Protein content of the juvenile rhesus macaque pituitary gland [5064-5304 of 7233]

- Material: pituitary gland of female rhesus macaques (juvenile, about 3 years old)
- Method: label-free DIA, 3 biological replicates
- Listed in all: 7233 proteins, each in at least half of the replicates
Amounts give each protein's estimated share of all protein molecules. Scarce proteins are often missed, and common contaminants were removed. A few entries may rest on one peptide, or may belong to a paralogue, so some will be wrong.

| Gene or accession | Protein name | Share (ppm) | Seen in |
| --- | --- | --- | --- |
| TRAPPC9 | Trafficking protein particle complex subunit 9 | 5.8 | 3/3 |
| DYNLT1 | Dynein light chain Tctex-type 1 | 5.8 | 2/3 |
| EGK_20396 | Uncharacterized protein | 5.8 | 3/3 |
| TBC1D1 | TBC1 domain family member 1 | 5.8 | 3/3 |
| F7GWN5 |  | 5.8 | 2/3 |
| VHL | von Hippel-Lindau disease tumor suppressor | 5.8 | 3/3 |
| B4GALT3 | Beta-1,4-galactosyltransferase | 5.8 | 3/3 |
| EGK_20766 | Brain-expressed X-linked protein 2 | 5.8 | 3/3 |
| ABCF3 | ATP-binding cassette sub-family F member 3 | 5.8 | 3/3 |
| EGK_08879 | Platelet endothelial cell adhesion molecule | 5.8 | 3/3 |
| F7DB05 |  | 5.8 | 3/3 |
| EGK_03970 | Acyl-CoA synthetase short-chain family member 3, mitochondrial | 5.7 | 3/3 |
| UNK | RING finger protein unkempt homolog | 5.7 | 3/3 |
| EGK_10566 | Protein FAM98C | 5.7 | 3/3 |
| CASP9 | Caspase-9 | 5.7 | 3/3 |
| A0A1D5QG92 |  | 5.7 | 3/3 |
| EGK_07760 | Frataxin, mitochondrial | 5.7 | 3/3 |
| DST | Dystonin | 5.7 | 3/3 |
| EGK_09114 | UBX domain-containing protein | 5.7 | 3/3 |
| SHARPIN | Sharpin | 5.7 | 3/3 |
| A0A1D5QGW4 |  | 5.7 | 2/3 |
| CYP7B1 | 25/26-hydroxycholesterol 7alpha-hydroxylase | 5.7 | 3/3 |
| F7E9W2 |  | 5.7 | 3/3 |
| TBC1D10A | TBC1 domain family member 10A | 5.7 | 3/3 |
| FAM118A | Family with sequence similarity 118 member A | 5.7 | 3/3 |
| SCOC | Short coiled-coil protein | 5.7 | 3/3 |
| GIT1 | GIT ArfGAP 1 | 5.7 | 3/3 |
| LTN1 | E3 ubiquitin-protein ligase listerin | 5.7 | 3/3 |
| A0A1D5QN10 |  | 5.7 | 3/3 |
| CTRB2 | chymotrypsin | 5.7 | 3/3 |
| TMEM126B | Transmembrane protein 126B | 5.7 | 3/3 |
| LTBP3 | Latent-transforming growth factor beta-binding protein 3 | 5.7 | 3/3 |
| NUDT15 | Nucleotide triphosphate diphosphatase NUDT15 | 5.7 | 3/3 |
| DOHH | Deoxyhypusine hydroxylase | 5.7 | 3/3 |
| F6YNS3 |  | 5.7 | 3/3 |
| EGK_19801 | RUN and FYVE domain-containing protein 2 | 5.7 | 3/3 |
| SLC66A3 | Solute carrier family 66 member 3 | 5.7 | 3/3 |
| CHST12 | Carbohydrate sulfotransferase | 5.7 | 3/3 |
| MPP1 | 55 kDa erythrocyte membrane protein | 5.7 | 3/3 |
| SCAF4 | SR-related CTD associated factor 4 | 5.7 | 3/3 |
| GALNT1 | Polypeptide N-acetylgalactosaminyltransferase | 5.7 | 3/3 |
| A0A1D5R561 |  | 5.7 | 3/3 |
| EGK_06982 | NLR family member X1 | 5.7 | 3/3 |
| PRPF39 | Pre-mRNA processing factor 39 | 5.7 | 3/3 |
| A0A1D5Q5K0 |  | 5.6 | 3/3 |
| MFSD1 | Lysosomal dipeptide transporter MFSD1 | 5.6 | 2/3 |
| A0A1D5R169 |  | 5.6 | 3/3 |
| GPN1 | GPN-loop GTPase | 5.6 | 3/3 |
| CDK6 | cyclin-dependent kinase | 5.6 | 3/3 |
| CDC27 | Cell division cycle protein 27 homolog | 5.6 | 3/3 |
| LYSMD1 | LysM and putative peptidoglycan-binding domain-containing protein 1 | 5.6 | 3/3 |
| MRPL33 | Large ribosomal subunit protein bL33m | 5.6 | 3/3 |
| JUND | Transcription factor JunD | 5.6 | 3/3 |
| TMEM38B | Transmembrane protein 38B | 5.6 | 3/3 |
| NFIC | Nuclear factor 1 | 5.6 | 3/3 |
| FAM234A | Protein FAM234A | 5.6 | 3/3 |
| A0A1D5Q4N7 |  | 5.6 | 3/3 |
| F6WWG3 |  | 5.6 | 3/3 |
| STX18 | Syntaxin-18 | 5.6 | 3/3 |
| CFAP97 | Cilia- and flagella-associated protein 97 | 5.6 | 3/3 |
| F6ZV06 |  | 5.6 | 3/3 |
| TMEM238 | Transmembrane protein 238 | 5.6 | 3/3 |
| A0A1D5R9D0 |  | 5.6 | 3/3 |
| UPF3B | UPF3B regulator of nonsense mediated mRNA decay | 5.6 | 3/3 |
| NECAB2 | N-terminal EF-hand calcium-binding protein 2 | 5.6 | 3/3 |
| METTL10 | Methyltransferase-like protein 10 | 5.6 | 3/3 |
| SCAMP5 | Secretory carrier-associated membrane protein | 5.6 | 3/3 |
| ST14 | matriptase | 5.6 | 3/3 |
| F6S1Y6 |  | 5.6 | 3/3 |
| ARHGEF18 | Rho guanine nucleotide exchange factor 18 isoform b | 5.6 | 3/3 |
| BCS1L | Mitochondrial chaperone BCS1 | 5.6 | 3/3 |
| PDCD7 | Programmed cell death 7 | 5.6 | 2/3 |
| RFX1 | Regulatory factor X1 | 5.6 | 3/3 |
| YRDC | Threonylcarbamoyl-AMP synthase | 5.6 | 3/3 |
| ABHD17A | palmitoyl-protein hydrolase | 5.6 | 3/3 |
| NEFL | Neurofilament light polypeptide | 5.6 | 3/3 |
| CIAO1 | Probable cytosolic iron-sulfur protein assembly protein CIAO1 | 5.6 | 3/3 |
| CRYBB2 | Beta-crystallin B2 | 5.6 | 3/3 |
| NR4A1 | Nuclear receptor subfamily 4 group A member 1 | 5.6 | 3/3 |
| EGK_20902 | Cohesin subunit SA | 5.6 | 3/3 |
| COX19 | Cytochrome c oxidase assembly protein COX19 | 5.6 | 3/3 |
| TBC1D23 | TBC1 domain family member 23 | 5.6 | 3/3 |
| GDAP2 | Ganglioside-induced differentiation-associated protein 2 | 5.6 | 3/3 |
| EGK_05978 | Cornichon-like protein | 5.6 | 3/3 |
| CCND3 | Mediator of RNA polymerase II transcription subunit 20 | 5.5 | 3/3 |
| ATRN | Attractin | 5.5 | 3/3 |
| SMC1B | Structural maintenance of chromosomes 1B | 5.5 | 3/3 |
| A0A1D5QAQ2 |  | 5.5 | 3/3 |
| TRIM4 | RING-type E3 ubiquitin transferase | 5.5 | 3/3 |
| KTI12 | Protein KTI12 homolog | 5.5 | 2/3 |
| ACSS1 | Acetyl-coenzyme A synthetase | 5.5 | 3/3 |
| CTSO | Cathepsin O | 5.5 | 3/3 |
| VPS50 | VPS50 subunit of EARP/GARPII complex | 5.5 | 3/3 |
| CUL4A | Cullin-4A | 5.5 | 3/3 |
| EGK_13544 | Solute carrier family 12 member 9 | 5.5 | 3/3 |
| EGK_11518 | MARVEL domain-containing protein | 5.5 | 3/3 |
| F6Q2K2 |  | 5.5 | 2/3 |
| ZC3H7B | Zinc finger CCCH-type containing 7B | 5.5 | 3/3 |
| THOC1 | THO complex subunit 1 | 5.5 | 3/3 |
| EGK_00939 | Serine/threonine-protein kinase N2 | 5.5 | 3/3 |
| CHCHD5 | Coiled-coil-helix-coiled-coil-helix domain containing 5 | 5.5 | 3/3 |
| RING1 | E3 ubiquitin-protein ligase RING1 | 5.5 | 3/3 |
| SS18 | Protein SSXT isoform 1 | 5.5 | 3/3 |
| IDUA | Alpha-L-iduronidase | 5.5 | 3/3 |
| CCDC97 | Coiled-coil domain containing 97 | 5.5 | 3/3 |
| EGK_00031 | Hepatocyte growth factor activator serine protease | 5.5 | 3/3 |
| ATXN2 | Ataxin-2 | 5.5 | 3/3 |
| F6YA45 |  | 5.5 | 3/3 |
| KCNJ6 | G protein-activated inward rectifier potassium channel 2 | 5.5 | 3/3 |
| F7FRI0 |  | 5.5 | 3/3 |
| NDUFAF8 | NADH:ubiquinone oxidoreductase complex assembly factor 8 | 5.5 | 3/3 |
| SUPT6H | Transcription elongation factor SPT6 | 5.5 | 3/3 |
| THOC5 | THO complex subunit 5 | 5.5 | 3/3 |
| STK3 | Serine/threonine-protein kinase 3 | 5.5 | 3/3 |
| A0A1D5QU46 |  | 5.5 | 3/3 |
| PPP6R3 | Protein phosphatase 6 regulatory subunit 3 | 5.5 | 3/3 |
| BEX4 | Brain expressed X-linked 4 | 5.5 | 3/3 |
| F6Y9C8 |  | 5.5 | 3/3 |
| EGK_02851 | Ig-like domain-containing protein | 5.5 | 3/3 |
| ADAMTSL3 | ADAMTS like 3 | 5.5 | 3/3 |
| AARS2 | Alanine--tRNA ligase | 5.5 | 3/3 |
| A0A1D5RFZ9 |  | 5.5 | 3/3 |
| ATP1B3 | Sodium/potassium-transporting ATPase subunit beta | 5.5 | 3/3 |
| A0A1D5RB06 |  | 5.5 | 3/3 |
| A0A1D5RCT4 |  | 5.5 | 3/3 |
| A0A1D5QFP4 |  | 5.5 | 3/3 |
| A0A1D5RFE5 |  | 5.5 | 3/3 |
| SMARCC1 | SWI/SNF related, matrix associated, actin dependent regulator of chromatin subfamily c member 1 | 5.5 | 3/3 |
| H9FPN3 |  | 5.4 | 3/3 |
| CIB1 | Calcium and integrin-binding protein 1 | 5.4 | 3/3 |
| Mamu-DQA1 | MHC class II antigen | 5.4 | 3/3 |
| PGPEP1 | Pyroglutamyl-peptidase I | 5.4 | 3/3 |
| FAM221A | Protein FAM221A | 5.4 | 3/3 |
| MAEA | E3 ubiquitin-protein transferase MAEA | 5.4 | 3/3 |
| A0A1D5QDD6 |  | 5.4 | 3/3 |
| COMMD7 | COMM domain containing 7 | 5.4 | 3/3 |
| MTCP1NB | Cx9C motif-containing protein 4 | 5.4 | 3/3 |
| EGK_17205 | Homeobox protein prophet of Pit-1 | 5.4 | 3/3 |
| AAGAB | Alpha- and gamma-adaptin-binding protein p34 | 5.4 | 2/3 |
| W5QVR7 | Complement factor H-related 3-like protein | 5.4 | 3/3 |
| TNC | Tenascin | 5.4 | 3/3 |
| MICU3 | Mitochondrial calcium uptake family member 3 | 5.4 | 3/3 |
| A0A1D5QES4 |  | 5.4 | 3/3 |
| RPP30 | Ribonuclease P protein subunit p30 | 5.4 | 3/3 |
| MTRF1 | Mitochondrial translation release factor 1 | 5.4 | 2/3 |
| MRPL4 | Large ribosomal subunit protein uL4m | 5.4 | 3/3 |
| TTC39C | Tetratricopeptide repeat domain 39C | 5.4 | 3/3 |
| SLC39A10 | Solute carrier family 39 member 10 | 5.4 | 3/3 |
| NCOR2 | Nuclear receptor corepressor 2 | 5.4 | 3/3 |
| EGK_04325 | RILP-like protein 1 | 5.4 | 3/3 |
| A0A1D5Q8S7 |  | 5.4 | 3/3 |
| SRCIN1 | SRC kinase signaling inhibitor 1 | 5.4 | 3/3 |
| GGA3 | Golgi associated, gamma adaptin ear containing, ARF binding protein 3 | 5.4 | 3/3 |
| F7HLU8 |  | 5.4 | 3/3 |
| WDR20 | WD repeat-containing protein 20 isoform 3 | 5.4 | 3/3 |
| PALM2AKAP2 | PALM2 and AKAP2 fusion | 5.4 | 3/3 |
| EBNA1BP2 | rRNA-processing protein EBP2 | 5.4 | 3/3 |
| PHF23 | PHD finger protein 23 | 5.4 | 3/3 |
| CAAP1 | Caspase activity and apoptosis inhibitor 1 | 5.4 | 3/3 |
| PHKB | Phosphorylase b kinase regulatory subunit | 5.4 | 3/3 |
| VAV3 | Proto-oncogene vav | 5.4 | 3/3 |
| QKI | KH domain-containing RNA-binding protein QKI | 5.4 | 3/3 |
| PIGB | Mannosyltransferase | 5.4 | 3/3 |
| ASCC2 | Activating signal cointegrator 1 complex subunit 2 | 5.4 | 3/3 |
| SLMAP | Sarcolemmal membrane-associated protein | 5.4 | 3/3 |
| DHX29 | ATP-dependent RNA helicase DHX29 | 5.4 | 3/3 |
| SCYL3 | Protein-associating with the carboxyl-terminal domain of ezrin | 5.4 | 3/3 |
| EGK_02467 | Ubiquinol-cytochrome c chaperone domain-containing protein | 5.4 | 3/3 |
| MRTFB | Myocardin related transcription factor B | 5.3 | 3/3 |
| COA1 | Cytochrome c oxidase assembly factor 1 | 5.3 | 3/3 |
| MT1E | Metallothionein | 5.3 | 3/3 |
| A0A1D5QMM3 |  | 5.3 | 3/3 |
| UCP1 | Mitochondrial brown fat uncoupling protein 1 | 5.3 | 2/3 |
| POLR2G | DNA-directed RNA polymerase subunit | 5.3 | 3/3 |
| EIF4E2 | Eukaryotic translation initiation factor 4E type 2 | 5.3 | 3/3 |
| SNTA1 | Alpha-1-syntrophin | 5.3 | 3/3 |
| MBD3 | Methyl-CpG binding domain protein 3 | 5.3 | 3/3 |
| TACC2 | Transforming acidic coiled-coil containing protein 2 | 5.3 | 3/3 |
| PPIP5K2 | Inositol hexakisphosphate and diphosphoinositol-pentakisphosphate kinase | 5.3 | 3/3 |
| EGK_07995 | Esterase OVCA2 | 5.3 | 2/3 |
| A0A1D5QC18 |  | 5.3 | 3/3 |
| B4GALT7 | Beta-1,4-galactosyltransferase | 5.3 | 3/3 |
| A0A1D5RFM4 |  | 5.3 | 3/3 |
| MIPEP | Mitochondrial intermediate peptidase | 5.3 | 3/3 |
| F6ZE75 |  | 5.3 | 2/3 |
| F6VVJ2 |  | 5.3 | 3/3 |
| A0A1D5QMK4 |  | 5.3 | 3/3 |
| GLCE | heparosan-N-sulfate-glucuronate 5-epimerase | 5.3 | 3/3 |
| FBXW8 | F-box/WD repeat-containing protein 8 | 5.3 | 3/3 |
| ADAM17 | Disintegrin and metalloproteinase domain-containing protein 17 | 5.3 | 3/3 |
| TAPBPL | Tapasin-related protein | 5.3 | 3/3 |
| DHX32 | Putative pre-mRNA-splicing factor ATP-dependent RNA helicase DHX32 | 5.3 | 3/3 |
| BTD | Biotinidase | 5.3 | 3/3 |
| FMNL2 | Formin like 2 | 5.3 | 3/3 |
| R3HCC1 | R3H domain and coiled-coil containing 1 | 5.3 | 3/3 |
| EGK_08854 | C-type mannose receptor 2 | 5.3 | 3/3 |
| KPNA5 | Importin subunit alpha | 5.3 | 3/3 |
| GTF3C5 | General transcription factor 3C polypeptide 5 | 5.3 | 3/3 |
| LOC712294 | E3 ubiquitin-protein ligase HERC2 | 5.3 | 3/3 |
| SCARF2 | Kelch-like protein 22 | 5.3 | 3/3 |
| EGK_20229 | Arylsulfatase D | 5.3 | 3/3 |
| PHF6 | PHD finger protein 6 | 5.3 | 3/3 |
| SLC26A2 | Sulfate transporter | 5.3 | 3/3 |
| GCAT | Glycine C-acetyltransferase | 5.3 | 3/3 |
| CASP2 | Caspase-2 | 5.3 | 3/3 |
| MYO5C | Myosin VC | 5.3 | 3/3 |
| A4LAA8 | 2-5A-dependent ribonuclease | 5.3 | 3/3 |
| CRNKL1 | Crooked neck-like protein 1 | 5.3 | 3/3 |
| A0A1D5Q6L1 |  | 5.3 | 3/3 |
| FRYL | FRY like transcription coactivator | 5.3 | 3/3 |
| MEAK7 | MTOR-associated protein MEAK7 | 5.3 | 3/3 |
| A0A1D5RCD0 |  | 5.3 | 3/3 |
| STK11IP | Serine/threonine-protein kinase 11-interacting protein | 5.3 | 3/3 |
| ILVBL | 2-hydroxyacyl-CoA lyase 2 | 5.3 | 3/3 |
| EGK_09066 | N-sulfoglucosamine sulfohydrolase | 5.3 | 3/3 |
| NMD3 | 60S ribosomal export protein NMD3 | 5.3 | 3/3 |
| SEMA4D | Semaphorin-4D | 5.3 | 3/3 |
| A0A1D5QPX1 |  | 5.2 | 3/3 |
| F6WJ86 |  | 5.2 | 3/3 |
| PIGX | Phosphatidylinositol-glycan biosynthesis class X protein | 5.2 | 3/3 |
| CLASP2 | CLIP-associating protein 1 | 5.2 | 3/3 |
| CMTM6 | CKLF like MARVEL transmembrane domain containing 6 | 5.2 | 3/3 |
| F7DAV9 |  | 5.2 | 2/3 |
| TOR1A | Torsin | 5.2 | 3/3 |
| GPNMB | Transmembrane glycoprotein NMB | 5.2 | 2/3 |
| MX1 | Interferon-induced GTP-binding protein Mx1 | 5.2 | 3/3 |
| RASA1 | Ras GTPase-activating protein 1 | 5.2 | 3/3 |
| POLI | DNA polymerase iota | 5.2 | 3/3 |
| AGAP3 | ArfGAP with GTPase domain, ankyrin repeat and PH domain 3 | 5.2 | 3/3 |
| RETREG3 | Reticulophagy regulator family member 3 | 5.2 | 3/3 |
| ATM | Serine-protein kinase ATM | 5.2 | 3/3 |
| H9H4U1 | Ig-like domain-containing protein | 5.2 | 3/3 |
| EGK_06931 | SID1 transmembrane family member 2 | 5.2 | 3/3 |
| MROH1 | Maestro heat like repeat family member 1 | 5.2 | 3/3 |
| MAP2K6 | mitogen-activated protein kinase kinase | 5.2 | 3/3 |
| A0A1D5QQI5 |  | 5.2 | 3/3 |
| LSM14B | LSM family member 14B | 5.2 | 3/3 |
| CFAP410 | Cilia- and flagella-associated protein 410 | 5.2 | 3/3 |
| NR2C2 | Nuclear receptor subfamily 2 group C member 2 | 5.2 | 3/3 |
| EGK_18289 | Protein farnesyltransferase subunit beta | 5.2 | 3/3 |
| CLN6 | CLN6 transmembrane ER protein | 5.2 | 3/3 |